## Mytilus galloprovincialis MGAL_10B054213, Large ribosomal subunit protein uL1 [A0A8B6CGB4]

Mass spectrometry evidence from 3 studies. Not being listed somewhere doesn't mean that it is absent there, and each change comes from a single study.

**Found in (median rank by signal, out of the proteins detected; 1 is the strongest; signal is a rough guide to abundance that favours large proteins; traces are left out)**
oocytes  rank 240 of 2700 (1 study)
gill  rank 370 of 3600 (1 study)
hemocytes  rank 230 of 1100 (1 study)